**Probable calcium-binding protein CML43 (CML43) in Arabidopsis thaliana [Q9FI19]**

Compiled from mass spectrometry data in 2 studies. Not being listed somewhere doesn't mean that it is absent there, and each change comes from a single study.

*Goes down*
- Cvi-0 vs Col-0, imbibed seeds, monosomal fraction — seeds of Arabidopsis thaliana accession Cvi-0 vs seeds of Arabidopsis thaliana accession Col-0 — 5.6x (n=3)
- 24 h white light vs 0 h (etiolated) — whole seedlings of Arabidopsis thaliana Col-0 grown 3 days in the dark — 2.1x (n=3)
- 48 h white light vs 0 h (etiolated) — whole seedlings of Arabidopsis thaliana Col-0 grown 3 days in the dark — 3.6x (n=3)
- 72 h white light vs 0 h (etiolated) — whole seedlings of Arabidopsis thaliana Col-0 grown 3 days in the dark — 4.9x (n=3)
- 96 h white light vs 0 h (etiolated) — whole seedlings of Arabidopsis thaliana Col-0 grown 3 days in the dark — 6.5x (n=3)